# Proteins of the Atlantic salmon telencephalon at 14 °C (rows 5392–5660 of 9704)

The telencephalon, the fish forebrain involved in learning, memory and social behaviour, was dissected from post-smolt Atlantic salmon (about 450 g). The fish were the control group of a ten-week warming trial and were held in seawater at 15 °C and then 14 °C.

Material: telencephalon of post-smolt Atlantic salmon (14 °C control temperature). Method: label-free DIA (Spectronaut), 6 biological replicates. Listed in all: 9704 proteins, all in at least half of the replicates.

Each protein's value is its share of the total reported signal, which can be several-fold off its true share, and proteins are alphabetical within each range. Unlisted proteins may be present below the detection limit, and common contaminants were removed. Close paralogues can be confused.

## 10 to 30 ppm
* Acetyl-coenzyme A synthetase (ACS2L) [C0H9U1]
* ADP-dependent glucokinase isoform X1 (adpgk) [A0A1S3KLI5]
* Adrenodoxin, mitochondrial (ADX) [C0HAS6]
* Rabankyrin-5 isoform X1 (ankfy1) [A0A1S3LMI1]
* MICOS complex subunit (apoo) [A0A1S3RH85]
* Rho GTPase-activating protein 21 isoform X1 (arhgap21) [A0A1S3Q913]
* Rho GTPase-activating protein 5 (arhgap5) [A0A1S3RBT0]
* Arylsulfatase A (arsa) [A0A1S3KP65]
* Complement component C8 alpha chain (c8a) [A0A1S3LZ65]
* Ciliary neurotrophic factor receptor subunit alpha (cntfr) [A0A1S3LUM8]
* COMM domain-containing protein 9 isoform X1 (commd9) [A0A1S3KKY3]
* Cleavage and polyadenylation specificity factor subunit 4 (cpsf4) [A0A1S3QL69]
* Essential for reactive oxygen species protein (cssa28h17orf62) [A0A1S3Q4W3]
* DnaJ homolog subfamily C member 11 (DCJ11) [B5X2J5]
* Uroporphyrinogen decarboxylase (DCUP) [B5X376]
* 2,5-diketo-D-gluconic acid reductase A isoform X1 (dkga) [A0A1S3LHK7]
* Dynein light chain 1, axonemal (DNAL1) [B5XD00]
* DnaJ homolog subfamily B member 6 (DNJB6) [B5X2N2]
* D-dopachrome decarboxylase (DOPD) [B5XDB2]
* Eukaryotic translation initiation factor 5B (eif5b) [A0A1S3MSD5]
* Elongin-C (ELOC) [B9EN56]
* ER membrane protein complex subunit 4 (emc4) [B5XB24]
* Clathrin interactor 1 isoform X1 (epn4) [A0A1S3RNR8]
* Exosome complex exonuclease RRP41 (EXOS4) [B5X813]
* F-box/LRR-repeat protein 15 (fbxl15) [B5X441]
* peptidylprolyl isomerase (FKBP8) [B5X1L4]
* Follistatin-related protein 1 (fstl1) [A0A1S3NY85]
* Galactokinase isoform X1 (galk1) [A0A1S3NDT8]
* Glutamate receptor (grin2b) [A0A1S3RAD4]
* HECT-type E3 ubiquitin transferase (herc2) [A0A1S3T3A8]
* HN1-like protein (HN1L) [B5XH75]
* HIV Tat-specific factor 1 (htatsf1) [A0A1S3RI96]
* Isoamyl acetate-hydrolyzing esterase 1 homolog (IAH1) [B5X7K9]
* Isovaleryl-CoA dehydrogenase, mitochondrial (IVD) [B5X1A1]
* DENN domain-containing protein 11 (kiaa1147) [A0A1S3KPW5]
* Legumain (LGMN) [C0H9C5]
* Serum lectin isoform 1 precursor isoform X1 (LOC100136435) [A0A1S3PXW4]
* Endoplasmic reticulum junction formation protein lunapark (LOC100194569) [B5DG65]
* Transcription factor BTF3 (LOC100194627) [B5DGN4]
* 3-phosphoinositide-dependent protein kinase 1 (LOC100380750) [A0A1S3NG25]
* GTP-binding protein REM 2-like isoform X1 (LOC106560355) [A0A1S3KJB3]
* Dedicator of cytokinesis protein 7-like (LOC106560490) [A0A1S3KJY9]
* Zinc finger protein 638-like (LOC106560508) [A0A1S3KJQ3]
* carnitine O-palmitoyltransferase (LOC106560707) [A0A1S3KLX2]
* Mixed lineage kinase domain-like protein (LOC106561002) [A0A1S3KN07]
* Ras-specific guanine nucleotide-releasing factor 2-like (LOC106561157) [A0A1S3KNQ5]
* Voltage-dependent calcium channel subunit alpha-2/delta-1-like isoform X1 (LOC106561208) [A0A1S3KP27]
* SH3 and multiple ankyrin repeat domains protein 2-like isoform X1 (LOC106561615) [A0A1S3KSC7]
* Sulfide:quinone oxidoreductase, mitochondrial-like isoform X1 (LOC106561757) [A0A1S3KRZ0]
* Golgi phosphoprotein 3-like (LOC106561827) [A0A1S3KS97]
* GTP-binding protein RAD-like (LOC106561976) [A0A1S3KUF4]
* Thymidine kinase 2, mitochondrial-like (LOC106561984) [A0A1S3KTJ5]
* HECT-type E3 ubiquitin transferase (LOC106562216) [A0A1S3KUX6]
* Diphosphomevalonate decarboxylase (LOC106562275) [A0A1S3KUY7]
* Spondin-1 (LOC106562306) [A0A1S3KWA5]
* Membrane-associated phosphatidylinositol transfer protein 2-like isoform X1 (LOC106562412) [A0A1S3KVP8]
* Ras GTPase-activating-like protein IQGAP1 (LOC106562619) [A0A1S3KWN3]
* CREB-regulated transcription coactivator 3-like isoform X1 (LOC106562620) [A0A1S3KXM0]
* N-alpha-acetyltransferase 25, NatB auxiliary subunit-like isoform X1 (LOC106562660) [A0A1S3KWM1]
* Calcium-binding mitochondrial carrier protein SCaMC-2-like (LOC106562837) [A0A1S3KXI4]
* Tenascin-like isoform X1 (LOC106563019) [A0A1S3KYM9]
* Patatin-like phospholipase domain-containing protein 7 (LOC106563121) [A0A1S3KYN9]
* Leucine-rich repeat transmembrane neuronal protein 4-like isoform X1 (LOC106563222) [A0A1S3L9Q2]
* FERM domain-containing protein FRMD8P1 (LOC106563469) [A0A1S3L0W4]
* Transmembrane protein 178B-like (LOC106563526) [A0A1S3L297]
* Cell adhesion molecule 2-like (LOC106563905) [A0A1S3L466]
* Netrin receptor UNC5 (LOC106564027) [A0A1S3L3E0]
* V-type proton ATPase subunit a (LOC106564794) [A0A1S3L851]
* Methyltransferase-like protein 7A (LOC106565596) [A0A1S3LD02]
* Band 4.1-like protein 1 isoform X1 (LOC106565726) [A0A1S3LDP0]
* Neural cell adhesion molecule L1-like protein isoform X1 (LOC106565729) [A0A1S3LCF0]
* Protein kinase C (LOC106565827) [A0A1S3LED9]
* Astrotactin-2-like (LOC106565912) [A0A1S3LDP2]
* Transmembrane emp24 domain-containing protein 4-like (LOC106566412) [A0A1S3LG15]
* FYVE, RhoGEF and PH domain-containing protein 3-like isoform X1 (LOC106566610) [A0A1S3LH47]
* Metabotropic glutamate receptor 7-like (LOC106566674) [A0A1S3LHJ0]
* Mitochondrial fission process protein 1 (LOC106566934) [A0A1S3LJ71]
* ATP-dependent 6-phosphofructokinase (LOC106566997) [A0A1S3LJY6]
* Plexin-A2-like (LOC106567158) [A0A1S3LM73]
* NMDA receptor synaptonuclear signaling and neuronal migration factor-like (LOC106567246) [A0A1S3LLD0]
* Beta-glucuronidase-like (LOC106567395) [A0A1S3LM54]
* Gamma-aminobutyric acid receptor subunit alpha-6-like (LOC106567506) [A0A1S3LMV2]
* Autophagy-related protein 101 (LOC106567955) [A0A1S3LRY3]
* Superkiller viralicidic activity 2-like 2 isoform X1 (LOC106568406) [A0A1S3LUF2]
* Probable G-protein coupled receptor 158 (LOC106568695) [A0A1S3LV66]
* Uncharacterized protein isoform X1 (LOC106568891) [A0A1S3LWC8]
* Lipid phosphate phosphatase-related protein type 4-like isoform X1 (LOC106568900) [A0A1S3LWF0]
* Complement C3-like isoform X1 (LOC106569365) [A0A1S3LZ12]
* Heterogeneous nuclear ribonucleoprotein C-like isoform X1 (LOC106569367) [A0A1S3LZA0]
* Protein arginine N-methyltransferase 5 (LOC106569427) [A0A1S3LZK4]
* Myosin heavy chain, striated muscle-like isoform X1 (LOC106569441) [A0A1S3LZJ4]
* Cullin-3-like (LOC106569634) [A0A1S3M0F3]
* D-threo-3-hydroxyaspartate dehydratase-like (LOC106569720) [A0A1S3M0W3]
* Protein prune homolog isoform X1 (LOC106569907) [A0A1S3M1M6]
* Adenylate kinase 2, mitochondrial (LOC106570014) [A0A1S3M2P2]
* CLIP-associating protein 2-like (LOC106570630) [A0A1S3M683]
* CLIP-associating protein 1-like (LOC106570632) [A0A1S3M5N3]
* Kinase D-interacting substrate of 220 kDa-like isoform X1 (LOC106571256) [A0A1S3M965]
* Atypical kinase ADCK3, mitochondrial-like isoform X1 (LOC106571434) [A0A1S3S8N5]
* A-kinase anchor protein 12-like (LOC106571757) [A0A1S3MBV3]
* Solute carrier family 13 member 3-like isoform X2 (LOC106572485) [C0H953]
* Prefoldin subunit 4 (LOC106572636) [A0A1S3MHB8]
* Emerin-like (LOC106572892) [A0A1S3MJ93]
* CaM kinase-like vesicle-associated protein (LOC106572974) [A0A1S3MJJ7]
* Alpha-parvin-like (LOC106573218) [A0A1S3MK08]
* Guanine nucleotide-binding protein G(I) subunit alpha-1-like (LOC106573324) [A0A1S3MKN6]
* E3 ubiquitin-protein ligase (LOC106573662) [A0A1S3MNJ5]
* Zinc finger RNA-binding protein-like isoform X1 (LOC106573822) [A0A1S3MNI3]
* Fatty-acid amide hydrolase 1-like (LOC106574031) [A0A1S3MP72]
* Rab GTPase-activating protein 1-like isoform X1 (LOC106574055) [A0A1S3MQG9]
* protein-tyrosine-phosphatase (LOC106574153) [A0A1S3MQB4]
* Chloride channel protein (LOC106574258) [A0A1S3MQX9]
* Septin (LOC106574278) [A0A1S3MQS4]
* non-specific serine/threonine protein kinase (LOC106574714) [A0A1S3MSR1]
* Uncharacterized protein LOC106575469 (LOC106575469) [A0A1S3MXH8]
* Probable cationic amino acid transporter (LOC106575479) [A0A1S3MW70]
* Histone deacetylase (LOC106575641) [A0A1S3MXB0]
* Voltage-dependent L-type calcium channel subunit beta-4-like (LOC106575807) [A0A1S3MXN7]
* ATP-binding cassette sub-family D member 2-like (LOC106575983) [A0A1S3MYT1]
* Pleckstrin homology domain-containing family A member 5-like isoform X1 (LOC106576123) [A0A1S3SFP0]
* Ubiquitin-like modifier-activating enzyme 6 (LOC106576580) [A0A1S3N1C7]
* Uncharacterized protein LOC106576711 isoform X1 (LOC106576711) [A0A1S3N2G0]
* Ryanodine receptor 2-like (LOC106577335) [A0A1S3N5P9]
* Butyrophilin subfamily 2 member A1-like (LOC106577369) [A0A1S3N5P1]
* Macrophage-capping protein-like isoform X1 (LOC106577552) [A0A1S3N6U5]
* ATP-binding cassette sub-family G member 2-like (LOC106578162) [A0A1S3NAY0]
* Arf-GAP with SH3 domain, ANK repeat and PH domain-containing protein 1-like isoform X1 (LOC106578677) [A0A1S3NDC0]
* Calpain-2 catalytic subunit-like (LOC106578800) [A0A1S3ND94]
* Forkhead box protein K2-like (LOC106578866) [A0A1S3NDP6]
* Phosphatidylinositol 3,4,5-trisphosphate 3-phosphatase and dual-specificity protein phosphatase PTEN (LOC106578954) [A0A1S3NES8]
* RNA-binding protein with serine-rich domain 1-like (LOC106579022) [A0A1S3NEN4]
* Ras GTPase-activating protein 1-like isoform X1 (LOC106580138) [A0A1S3NLN8]
* Probable E3 ubiquitin-protein ligase HECTD4 isoform X1 (LOC106580373) [A0A1S3NN26]
* Pyridoxal phosphate phosphatase-like (LOC106580405) [A0A1S3NNW0]
* Zinc finger protein 131-like (LOC106580618) [A0A1S3NQ24]
* Clustered mitochondria protein homolog (LOC106581046) [A0A1S3NS05]
* Mitochondrial intermediate peptidase-like isoform X1 (LOC106581117) [A0A1S3NSG8]
* PCTP-like protein (LOC106581404) [A0A1S3NUK2]
* 4'-phosphopantetheine phosphatase (LOC106582972) [A0A1S3P3G3]
* Adaptin ear-binding coat-associated protein 2-like isoform X1 (LOC106583104) [A0A1S3P4B3]
* Casein kinase II subunit alpha-like (LOC106583626) [A0A1S3P7C5]
* Mimecan-like (LOC106583805) [A0A1S3P8G7]
* Aquaporin-4-like isoform X1 (LOC106584191) [A0A1S3PAK3]
* Oxysterol-binding protein (LOC106584321) [A0A1S3T6B0]
* Septin-2-like (LOC106585049) [A0A1S3PFV5]
* hexokinase (LOC106585103) [A0A1S3PFN0]
* non-specific serine/threonine protein kinase (LOC106585243) [A0A1S3PGB7]
* Glutathione hydrolase (LOC106585500) [A0A1S3PI16]
* Collagen alpha-6(VI) chain-like (LOC106585541) [A0A1S3PIX7]
* Dedicator of cytokinesis protein 9-like isoform X1 (LOC106586262) [A0A1S3PM95]
* Titin-like isoform X1 (LOC106586456) [A0A1S3PNI2]
* Protein jagunal homolog 1-A-like isoform X1 (LOC106586704) [A0A1S3PPW8]
* Plakophilin-3-like isoform X1 (LOC106587473) [A0A1S3PUM5]
* Leucine-rich repeat and immunoglobulin-like domain-containing nogo receptor-interacting protein 1-B (LOC106587771) [A0A1S3PW12]
* ADP-ribosylation factor GTPase-activating protein 2-like (LOC106587908) [A0A1S3PWI7]
* Anion exchange protein (LOC106588196) [A0A1S3PXR7]
* phosphopyruvate hydratase (LOC106588424) [A0A1S3Q086]
* Helicase SKI2W-like (LOC106588514) [A0A1S3Q0W5]
* Target of Myb protein 1-like isoform X1 (LOC106589018) [A0A1S3Q2F7]
* KH domain-containing, RNA-binding, signal transduction-associated protein 2-like isoform X1 (LOC106589783) [A0A1S3Q6I2]
* Protein scribble homolog isoform X1 (LOC106590179) [A0A1S3Q8Q2]
* Mycophenolic acid acyl-glucuronide esterase, mitochondrial-like (LOC106590440) [A0A1S3QAF2]
* F-box/SPRY domain-containing protein 1 (LOC106590630) [A0A1S3QBB8]
* Polypyrimidine tract-binding protein 2-like isoform X1 (LOC106590652) [A0A1S3QBN2]
* EH domain-binding protein 1-like (LOC106591141) [A0A1S3QD94]
* Ubiquitin carboxyl-terminal hydrolase 8-like (LOC106592072) [A0A1S3QFR9]
* Coronin-7-like (LOC106592965) [A0A1S3QJ39]
* RNA demethylase ALKBH5 (LOC106593210) [A0A1S3QJ09]
* Contactin-1-like (LOC106593403) [A0A1S3QKC5]
* Smith-Magenis syndrome chromosomal region candidate gene 8 protein-like (LOC106593819) [A0A1S3QKV5]
* UDP-glucose 6-dehydrogenase-like (LOC106594447) [A0A1S3QML0]
* Vacuolar protein sorting-associated protein 8 homolog (LOC106594776) [A0A1S3QPK4]
* Glutamate receptor ionotropic, NMDA 2A-like (LOC106596777) [A0A1S3QVQ2]
* Plasminogen activator inhibitor 1 RNA-binding protein-like isoform X1 (LOC106598504) [A0A1S3QY46]
* Coatomer subunit beta' (LOC106599054) [A0A1S3QZQ3]
* Laminin subunit alpha-3-like isoform X1 (LOC106599664) [A0A1S3R2Q6]
* Desmoplakin-like (LOC106599719) [A0A1S3R2A4]
* Rap guanine nucleotide exchange factor 4-like isoform X1 (LOC106600087) [A0A1S3R4Y5]
* Ras-related protein Rab-28 isoform X2 (LOC106600633) [A0A1S3R5G7]
* Rap guanine nucleotide exchange factor-like 1 isoform X1 (LOC106600822) [A0A1S3R788]
* Tectonin beta-propeller repeat-containing protein 2-like isoform X1 (LOC106600983) [A0A1S3R950]
* Voltage-dependent L-type calcium channel subunit beta-1 (LOC106600985) [A0A1S3R823]
* Ankyrin repeat domain-containing protein 40-like (LOC106601683) [A0A1S3RAW5]
* Zinc finger protein 638-like isoform X1 (LOC106602204) [A0A1S3REF6]
* Spectrin beta chain (LOC106602627) [A0A1S3REW2]
* WD repeat-containing protein 44 (LOC106603103) [A0A1S3RHK9]
* Nesprin-1-like isoform X1 (LOC106603506) [A0A1S3RKF5]
* Spectrin beta chain, non-erythrocytic 4-like (LOC106603546) [A0A1S3RKS8]
* Beta-glucuronidase-like (LOC106603975) [A0A1S3RN55]
* Annexin (LOC106604152) [A0A1S3RNZ2]
* Follistatin-related protein 5-like isoform X1 (LOC106604535) [A0A1S3RQX0]
* Basal cell adhesion molecule-like isoform X1 (LOC106605682) [A0A1S3RYP0]
* Nuclear distribution protein nudE-like 1-B (LOC106606306) [A0A1S3S0G6]
* Mitochondrial thiamine pyrophosphate carrier-like (LOC106606609) [A0A1S3S1X4]
* RNA helicase (LOC106606756) [A0A1S3S307]
* Uncharacterized protein LOC106606767 (LOC106606767) [A0A1S3S2I3]
* Anion exchange protein (LOC106606856) [A0A1S3S2X9]
* BMERB domain-containing protein 1 isoform X1 (LOC106607059) [A0A1S3S4C3]
* GTPase IMAP family member 7-like (LOC106607137) [A0A1S3S4E2]
* Plasminogen (LOC106607797) [A0A1S3S8H0]
* Centrosomal protein of 170 kDa protein B-like isoform X1 (LOC106607891) [A0A1S3S921]
* Anaphase-promoting complex subunit 1-like isoform X1 (LOC106608142) [A0A1S3SAJ5]
* Tripartite motif-containing protein 2-like (LOC106608429) [A0A1S3SBW3]
* DENN domain-containing protein 4C-like isoform X1 (LOC106608644) [A0A1S3SCX8]
* Neurosecretory protein VGF-like isoform X1 (LOC106608946) [A0A1S3SE92]
* Eukaryotic peptide chain release factor GTP-binding subunit ERF3A-like (LOC106609499) [A0A1S3SHP2]
* Exocyst complex component Sec8 (LOC106609610) [A0A1S3SI71]
* Protein piccolo-like (LOC106609641) [A0A1S3SIB7]
* Nuclear-interacting partner of ALK-like (LOC106609785) [A0A1S3SIV9]
* Protein FRG1-like (LOC106609940) [A0A1S3SJE0]
* cyclic pyranopterin monophosphate synthase (LOC106610594) [A0A1S3SM92]
* Protein C9orf72-like isoform X1 (LOC106610941) [A0A1S3SP43]
* Fermitin family homolog 2-like isoform X1 (LOC106611119) [A0A1S3SQ48]
* Thioredoxin-related transmembrane protein 1-like (LOC106611356) [A0A1S3SRL6]
* N-terminal kinase-like protein isoform X1 (LOC106612082) [A0A1S3SVM3]
* Striatin-4-like isoform X1 (LOC106612392) [A0A1S3SX87]
* Mitochondrial fission factor (LOC106612566) [A0A1S3SY88]
* Arf-GAP domain and FG repeat-containing protein 1-like isoform X1 (LOC106612568) [A0A1S3SYA0]
* Sodium/calcium exchanger 2-like (LOC106612604) [A0A1S3SYH6]
* Sphingosine 1-phosphate receptor 1 (LOC106613588) [A0A1S3T4F4]
* Protein unc-13 homolog A-like (LOC106613770) [A0A1S3T5H0]
* FAS-associated factor 1-like isoform X1 (LOC106613896) [A0A1S3T689]
* Lipid phosphate phosphohydrolase 1 (LPP1) [B5X0Y4]
* DNA replication licensing factor MCM5 (MCM5) [B5X105]
* Calcium uptake protein 1, mitochondrial isoform X1 (micu1) [A0A1S3NDX9]
* Protein MIX23 (mix23) [B5X9S3]
* MOSC domain-containing protein 1, mitochondrial (MOSC1) [B5XB98]
* 28S ribosomal protein S17, mitochondrial isoform X1 (mrps17) [A0A1S3RFY3]
* asparagine--tRNA ligase (nars2) [A0A1S3NUU7]
* Neogenin (neo1) [A0A1S3KXA0]
* Nidogen-2 isoform X1 (nid2) [A0A1S3SMD4]
* N-acetylneuraminate lyase (NPL) [B5X130]
* NipSnap homolog 3A (NPS3A) [B5XEE6]
* Nuclear respiratory factor 1 isoform X5 (nrf1) [A0A1S3SIW4]
* Nuclear pore complex protein Nup205 (nup205) [A0A1S3MJL5]
* NACHT domain- and WD repeat-containing protein 1 isoform X1 (nwd1) [A0A1S3T4G6]
* Otoancorin isoform X1 (otoa) [A0A1S3MVY8]
* PAN2-PAN3 deadenylation complex subunit PAN3 (pan3) [A0A1S3NHP7]
* Prenylcysteine oxidase-like isoform X1 (pcyox1l) [A0A1S3LMT1]
* Programmed cell death protein 10 (PDC10) [B9EN83]
* Geranylgeranyl transferase type-2 subunit beta (PGTB) [B5X2U5]
* 4a-hydroxytetrahydrobiopterin dehydratase (PHS2) [B5X9C8]
* Phosphatidylinositol N-acetylglucosaminyltransferase subunit Q (pigq) [A0A1S3LC35]
* Pyruvate kinase (pk) [B5DGU1]
* 1-phosphatidylinositol 4,5-bisphosphate phosphodiesterase gamma (plcg1) [A0A1S3LGS1]
* DNA polymerase (polb) [A0A1S3PF96]
* Prolyl endopeptidase (PPCE) [C0HBI8]
* Pseudouridylate synthase 7 homolog isoform X1 (pus7) [A0A1S3KLS3]
* Ras-related protein Rab-35 isoform X1 (rab35) [A0A1S3NJT8]
* Probable 39S ribosomal protein L24, mitochondrial (RM24) [B5X6C2]
* 39S ribosomal protein L39, mitochondrial-like (RM39) [B5XET4]
* Dolichyl-diphosphooligosaccharide--protein glycosyltransferase subunit 1 (RPN1) [C0HAB0]
* Protein SAAL1 isoform X1 (saal1) [A0A1S3PEC9]
* SAPS domain family, member 3 isoform X1 (saps3) [A0A1S3KLF6]
* Store-operated calcium entry-associated regulatory factor (saraf) [A0A1S3SJY7]
* Lysosome membrane protein 2 (scarb2) [A0A1S3LTZ1]
* Septin (sept8) [A0A1S3RMG1]
* Graves disease carrier protein (slc25a16) [A0A1S3T237]
* Alpha-soluble NSF attachment protein (SNAA) [B5XAI8]
* Synaptosomal-associated protein 29 (snap29) [B5DGA9]
* Serine palmitoyltransferase 1 isoform X1 (sptlc1) [A0A1S3MCX2]
* Syntaxin-7 (STX7) [B5X671]
* RISC-loading complex subunit TARBP2 (tarbp2) [A0A1S3LFC2]
* Mitochondrial import inner membrane translocase subunit (timm9) [A0A1S3RCW9]
* Transmembrane 9 superfamily member (TM9S2) [B5X419]
* Transmembrane protein 132E isoform X1 (tmem132e) [A0A1S3RM46]
* Torsin (tor2a) [A0A1S3PHG2]
* Tetratricopeptide repeat protein 38 (ttc38) [A0A1S3MJJ0]
* E3 ubiquitin-protein ligase RNF114 (ZN313) [B5X1B4]